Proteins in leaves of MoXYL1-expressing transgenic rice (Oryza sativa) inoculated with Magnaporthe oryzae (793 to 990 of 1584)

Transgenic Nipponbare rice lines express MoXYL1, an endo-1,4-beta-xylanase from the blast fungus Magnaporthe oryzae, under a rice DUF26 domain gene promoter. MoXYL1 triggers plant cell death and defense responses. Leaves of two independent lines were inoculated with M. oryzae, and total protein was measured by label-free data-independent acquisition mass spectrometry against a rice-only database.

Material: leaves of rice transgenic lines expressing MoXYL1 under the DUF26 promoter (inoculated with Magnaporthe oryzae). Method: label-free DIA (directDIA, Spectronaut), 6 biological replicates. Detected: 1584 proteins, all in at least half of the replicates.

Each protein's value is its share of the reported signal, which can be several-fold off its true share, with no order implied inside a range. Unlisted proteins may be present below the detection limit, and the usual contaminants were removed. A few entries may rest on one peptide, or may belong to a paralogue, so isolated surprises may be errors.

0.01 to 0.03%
symbol,accession,protein
ABCB25,Q9FNU2,ABC transporter B family member 25
ABCG36,Q0JLC5,ABC transporter G family member 36
ABCG40,Q8GU85,ABC transporter G family member 40
ABCG53,A3BXL8,ABC transporter G family member 53
ABH1,Q10LJ0,Nuclear cap-binding protein subunit 1
APY3,Q2QYE1,Probable apyrase 3
ARP7,A3ANB5,Actin-related protein 7
ASA2,Q9XJ29,"Anthranilate synthase alpha subunit 2, chloroplastic"
BGLU6,Q8L7J2,Beta-glucosidase 6
BIP131,Q6ZBF6,Proton pump-interactor BIP131
BSK1-2,Q336V9,Serine/threonine-protein kinase BSK1-2
BSK3,B9FDE0,Probable serine/threonine-protein kinase BSK3
CAD8B,Q6ERW9,Probable cinnamyl alcohol dehydrogenase 8B
CHLD,Q6ATS0,"Magnesium-chelatase subunit ChlD, chloroplastic"
CKX1,Q0JQ12,Cytokinin dehydrogenase 1
COPE1,Q9MAX6,Coatomer subunit epsilon-1
CPK24,Q53P85,Calcium-dependent protein kinase 24
CPK28,Q2QX45,Calcium-dependent protein kinase 28
CSLH1,Q339N5,Cellulose synthase-like protein H1
CYP71P1,Q2QUC5,Tryptamine 5-hydroxylase
CYP74A1,Q7Y0C8,"Allene oxide synthase 1, chloroplastic"
CYP74A3,Q6Z6L1,Allene oxide synthase 3
CYP75B4,Q8LM92,Flavonoid 3'-monooxygenase CYP75B4
DAPF,Q2QNF7,"Diaminopimelate epimerase, chloroplastic"
DBB1,Q6L4S0,DNA damage-binding protein 1
DCD1,Q6ZHE5,"D-cysteine desulfhydrase 1, mitochondrial"
DHAR2,Q67UK9,"Probable glutathione S-transferase DHAR2, chloroplastic"
EIF4A3A/EIF4A3B,Q5VNM3,Eukaryotic initiation factor 4A-III homolog A
ERDJ2,Q7XVN7,DnaJ protein ERDJ2
ERDJ3B,B9FHF3,DnaJ protein ERDJ3B
GATB,Q2R2Z0,"Glutamyl-tRNA(Gln) amidotransferase subunit B, chloroplastic/mitochondrial"
GER8,Q942A8,Germin-like protein 1-3
GF14F,Q06967,14-3-3-like protein GF14-F
GLB,Q6AUR2,Nitrogen regulatory protein P-II homolog
GSTU6,Q06398,Probable glutathione S-transferase GSTU6
GWD3,Q2QTC2,"Phosphoglucan, water dikinase, chloroplastic"
HXK3,Q2KNB4,Hexokinase-3
ILL7,Q8H3C9,IAA-amino acid hydrolase ILR1-like 7
IPP,Q0DYB1,Soluble inorganic pyrophosphatase
KSL10,Q2QQJ5,"Ent-sandaracopimara-8(14),15-diene synthase, chloroplastic"
LOC_Os01g53910.1,LOC_Os01g53910.1,Dehydrogenase
LOC_Os03g02030,LOC_Os03g02030,Folylpolyglutamate synthase
LOC_Os03g03670,LOC_Os03g03670,Expressed protein
LOC_Os03g04370,LOC_Os03g04370,Expressed protein
LOC_Os03g04970,LOC_Os03g04970,Chaperonin
LOC_Os03g07420,LOC_Os03g07420,Os03g0170300 protein
LOC_Os03g08999,LOC_Os03g08999,Os03g0189400 protein
LOC_Os03g11470,LOC_Os03g11470,"Activating signal cointegrator 1 complex subunit 3, putative, expressed"
LOC_Os03g11530,LOC_Os03g11530,Purple acid phosphatase
LOC_Os03g11570,LOC_Os03g11570,Os03g0214600 protein
LOC_Os03g12890,LOC_Os03g12890,Branched-chain-amino-acid aminotransferase
LOC_Os03g13730,LOC_Os03g13730,"Translocase of chloroplast 34, putative, expressed"
LOC_Os03g19760,LOC_Os03g19760,"HAD-superfamily hydrolase, subfamily IA, variant 3 containing protein, expressed"
LOC_Os03g19990,LOC_Os03g19990,"WD40-like Beta Propeller Repeat family protein, expressed"
LOC_Os03g20300,LOC_Os03g20300,Glucose-6-phosphate 1-dehydrogenase
LOC_Os03g21540,LOC_Os03g21540,non-specific serine/threonine protein kinase
LOC_Os03g21810,LOC_Os03g21810,"Insulinase containing protein, expressed"
LOC_Os03g23920,LOC_Os03g23920,Expressed protein
LOC_Os03g24380,LOC_Os03g24380,Glutathione peroxidase
LOC_Os03g27970,LOC_Os03g27970,Pre-mRNA-processing factor 17
LOC_Os03g27980,LOC_Os03g27980,"glucan endo-1,3-beta-D-glucosidase"
LOC_Os03g29350,LOC_Os03g29350,"von Willebrand factor type A domain containing protein, expressed"
LOC_Os03g37640,LOC_Os03g37640,Protein DETOXIFICATION
LOC_Os03g38970,LOC_Os03g38970,Expressed protein
LOC_Os03g41510,LOC_Os03g41510,"Oxidoreductase, aldo/keto reductase family protein, expressed"
LOC_Os03g43760,LOC_Os03g43760,non-specific serine/threonine protein kinase
LOC_Os03g43850,LOC_Os03g43850,"DNA repair protein recA, chloroplast, putative, expressed"
LOC_Os03g44484,LOC_Os03g44484,DNA-directed RNA polymerase subunit beta
LOC_Os03g45720,LOC_Os03g45720,"Glyoxalase family protein, expressed"
LOC_Os03g46340,LOC_Os03g46340,Os03g0666200 protein
LOC_Os03g48090,LOC_Os03g48090,Os03g0685600 protein
LOC_Os03g53530,LOC_Os03g53530,tRNA (guanine-N(7)-)-methyltransferase non-catalytic subunit
LOC_Os03g57420,LOC_Os03g57420,"ML domain protein, putative, expressed"
LOC_Os03g57880,LOC_Os03g57880,"glucan endo-1,3-beta-D-glucosidase"
LOC_Os03g58700,LOC_Os03g58700,Vacuolar protein sorting-associated protein 35
LOC_Os03g59080,LOC_Os03g59080,4-coumarate--CoA ligase
LOC_Os03g59310,LOC_Os03g59310,"40S ribosomal protein S2, putative, expressed"
LOC_Os03g59610,LOC_Os03g59610,Os03g0810800 protein
LOC_Os03g61060,LOC_Os03g61060,"Protein kinase domain containing protein, expressed"
LOC_Os03g61130,LOC_Os03g61130,Os03g0826600 protein
LOC_Os03g62110,LOC_Os03g62110,Nicotinate phosphoribosyltransferase
LOC_Os03g62180,LOC_Os03g62180,Receptor-like serine/threonine-protein kinase
LOC_Os03g62250,LOC_Os03g62250,E3 ubiquitin-protein ligase RNF170
LOC_Os03g62600,LOC_Os03g62600,Os03g0843100 protein
LOC_Os03g62700,LOC_Os03g62700,non-specific protein-tyrosine kinase
LOC_Os03g62790,LOC_Os03g62790,"Pirin, putative, expressed"
LOC_Os03g63430,LOC_Os03g63430,Os03g0851300 protein
LOC_Os09g27040,LOC_Os09g27040,GEX1
LOC_Os10g01550,LOC_Os10g01550,"Transposon protein, putative, Mutator sub-class, expressed"
LOC_Os10g06130,LOC_Os10g06130,Os10g0151800 protein
LOC_Os10g11500,LOC_Os10g11500,Os10g0191300 protein
LOC_Os10g17454,LOC_Os10g17454,Os10g0321700 protein
LOC_Os10g18340,LOC_Os10g18340,Expressed protein
LOC_Os10g22380,LOC_Os10g22380,glutamate--tRNA ligase
LOC_Os10g26130,LOC_Os10g26130,phenylalanine--tRNA ligase
LOC_Os10g26680,LOC_Os10g26680,pectinesterase
LOC_Os10g28320,LOC_Os10g28320,"Auxin-induced protein PCNT115, putative, expressed"
LOC_Os10g32830,LOC_Os10g32830,"Kinase, pfkB family protein"
LOC_Os10g35950,LOC_Os10g35950,"Benzoyl-CoA:benzyl alcohol/phenylethanol benzoyltransferase, putative, expressed"
LOC_Os10g37340,LOC_Os10g37340,"Cys/Met metabolism PLP-dependent enzyme family protein, expressed"
LOC_Os10g40540,LOC_Os10g40540,3-hydroxyisobutyryl-CoA hydrolase
LOC_Os10g40780,LOC_Os10g40780,"Transcriptional regulator, putative, expressed"
LOC_Os10g41340,LOC_Os10g41340,Os10g0563000 protein
LOC_Os10g41960,LOC_Os10g41960,Eukaryotic translation initiation factor 3 subunit B
LOC_Os11g01490,LOC_Os11g01490,"Outer membrane protein, OMP85 family protein"
LOC_Os11g02440,LOC_Os11g02440,Chalcone-flavonone isomerase family protein
LOC_Os11g02630,LOC_Os11g02630,Expressed protein
LOC_Os11g03390,LOC_Os11g03390,"FHA domain containing protein, expressed"
LOC_Os11g03470,LOC_Os11g03470,Homoserine dehydrogenase
LOC_Os11g07470,LOC_Os11g07470,Expressed protein
LOC_Os11g07910,LOC_Os11g07910,Transmembrane 9 superfamily member
LOC_Os11g08100,LOC_Os11g08100,Aspartic proteinase Asp1
LOC_Os11g10520,LOC_Os11g10520,"Alcohol dehydrogenase 2, putative, expressed"
LOC_Os11g10980,LOC_Os11g10980,Pyruvate kinase
LOC_Os11g11990,LOC_Os11g11990,"NB-ARC domain containing protein, expressed"
LOC_Os11g13880,LOC_Os11g13880,Expressed protein
LOC_Os11g17610,LOC_Os11g17610,ATP-dependent (S)-NAD(P)H-hydrate dehydratase
LOC_Os11g33120,LOC_Os11g33120,"Respiratory burst oxidase protein D, putative, expressed"
LOC_Os11g39650,LOC_Os11g39650,Os11g0610700 protein
LOC_Os11g39670,LOC_Os11g39670,serine--tRNA ligase
LOC_Os11g42660,LOC_Os11g42660,"Leucine Rich Repeat family protein, expressed"
LOC_Os11g43750,LOC_Os11g43750,"Glycoside hydrolase family 28 protein, putative, expressed"
LOC_Os11g43970,LOC_Os11g43970,"AAA-type ATPase family protein, putative, expressed"
LOC_Os11g47820,LOC_Os11g47820,"Glucan endo-1,3-beta-glucosidase, putative, expressed"
LOC_Os12g06810,LOC_Os12g06810,Os12g0165000 protein
LOC_Os12g07310,LOC_Os12g07310,"Citrate binding protein, putative, expressed"
LOC_Os12g10784,LOC_Os12g10784,3-deoxy-8-phosphooctulonate synthase
LOC_Os12g16240,LOC_Os12g16240,"Isoflavone reductase, putative, expressed"
LOC_Os12g34380,LOC_Os12g34380,Glutathione synthetase
LOC_Os12g34524,LOC_Os12g34524,Peroxidase
LOC_Os12g35570,LOC_Os12g35570,"Tryptophan--tRNA ligase, cytoplasmic"
LOC_Os12g38110,LOC_Os12g38110,"Importin-beta N-terminal domain containing protein, expressed"
LOC_Os12g38750,LOC_Os12g38750,Purple acid phosphatase
LOC_Os12g38760,LOC_Os12g38760,Purple acid phosphatase
LOC_Os12g40830,LOC_Os12g40830,pyridoxal kinase
LOC_Os12g44020,LOC_Os12g44020,Purple acid phosphatase
LPR2,Q5ZE07,Multicopper oxidase LPR1 homolog 2
LYSA,Q6ZG77,"Probable diaminopimelate decarboxylase, chloroplastic"
MDAR2,Q8S3R2,"Monodehydroascorbate reductase 2, peroxisomal"
MPK2,Q5J4W4,Mitogen-activated protein kinase 2
MTK1,Q7XR61,Methylthioribose kinase 1
NANMT1,Q6K9X3,Nicotinate N-methyltransferase 1
NMCP1A,Q0DY81,Nuclear matrix constituent protein 1a
NTF2,Q9XJ54,Nuclear transport factor 2
OEP80,Q6H7M7,"Outer envelope protein 80, chloroplastic"
Os01g0549400,Q5JKF2,DEAD-box ATP-dependent RNA helicase 40
Os01g0552300,Q5JKN1,Probable protein phosphatase 2C 5
Os01g0587000,Q8RU33,Probable V-type proton ATPase subunit d
Os01g0624000,Q0JL46,Neutral ceramidase
Os01g0710700,Q5NAI4,Phospholipase A1-II 5
Os02g0149800,Q67UX7,Probable protein phosphatase 2C 10
Os02g0506500,Q6K6K7,Ubiquitin-like modifier-activating enzyme 5
Os02g0677700,Q0DYP5,Zinc finger CCCH domain-containing protein 17
Os03g0134300,Q10S55,"ATP phosphoribosyltransferase, chloroplastic"
Os03g0158200,Q10RI7,DEAD-box ATP-dependent RNA helicase 38
Os03g0586800,Q6F2U9,Lysine--tRNA ligase
Os03g0645100,Q10G39,"Pyruvate dehydrogenase E1 component subunit beta-4, chloroplastic"
Os03g0827700,Q0DM51,"DEAD-box ATP-dependent RNA helicase 3, chloroplastic"
Os04g0119400,Q7XTJ3,"Pyruvate dehydrogenase E1 component subunit alpha-3, chloroplastic"
Os04g0179200,Q7FAE1,Momilactone A synthase
Os04g0452000,Q7XQU7,Probable protein phosphatase 2C 41
Os04g0560400,Q7XUR3,Putative alpha-L-fucosidase 1
Os05g0150900,P93422,"Histidine--tRNA ligase, cytoplasmic"
Os05g0155601,Q9SLX0,Importin subunit alpha-1b
Os05g0567100,Q42456,Aspartic proteinase oryzasin-1
Os06g0563300,Q5Z8Z7,Serine/threonine protein phosphatase 2A 55 kDa regulatory subunit B alpha isoform
Os07g0167100,Q0D8D4,Glutamine-dependent NAD(+) synthetase
Os07g0607800,Q6YSF3,Acidic leucine-rich nuclear phosphoprotein 32-related protein 1
Os08g0117300,Q69UI1,Small ribosomal subunit protein uS15y
Os09g0127800,Q0J3D9,Coatomer subunit alpha-3
Os09g0442300,P25778,Oryzain gamma chain
Os09g0529100,Q69NG5,"Probable 6-phosphogluconolactonase 4, chloroplastic"
Os10g0138100,Q7XH05,Probable aldehyde oxidase 1
Os12g0429200,Q0INM3,Beta-galactosidase 15
OSH45,Q0J6N4,Homeobox protein knotted-1-like 13
P5CS1,O04226,Delta-1-pyrroline-5-carboxylate synthase 1
PDIL2-2,Q942L2,Protein disulfide isomerase-like 2-2
PDIL2-3,Q67UF5,Protein disulfide isomerase-like 2-3
PEX11-5,Q5VRJ8,Peroxisomal membrane protein 11-5
PMM,Q7XPW5,Phosphomannomutase
PRXIIE-1,Q69TY4,"Peroxiredoxin-2E-1, chloroplastic"
QS,Q2QTL0,"Quinolinate synthase, chloroplastic"
R40G2,Q6Z4N6,Ricin B-like lectin R40G2
RPL12-2,O22386,Large ribosomal subunit protein bL12c
RPL27,O65037,Large ribosomal subunit protein bL27c
RPS10-1/RPS10-2,P0DKK8,Small ribosomal subunit protein eS10z
RPS3A,P49397,Small ribosomal subunit protein eS1
SC34,Q0ITS8,Large ribosomal subunit protein uL16z
SCAMP2,Q7F613,Secretory carrier-associated membrane protein 2
SERK2,Q7XV05,LRR receptor kinase SERK2
SGT1,Q0JL44,Protein SGT1 homolog
STT3B,Q7XQ88,Dolichyl-diphosphooligosaccharide--protein glycosyltransferase subunit STT3B
SUS4,Q10LP5,Sucrose synthase 4
SYP121,Q6F3B4,Syntaxin-121
TCTP,P35681,Translationally-controlled tumor protein homolog
UMPS1,Q9LDN2,Uridine 5'-monophosphate synthase
VDAC3,Q7F4F8,Mitochondrial outer membrane protein porin 3
VLN2,Q10L71,Villin-2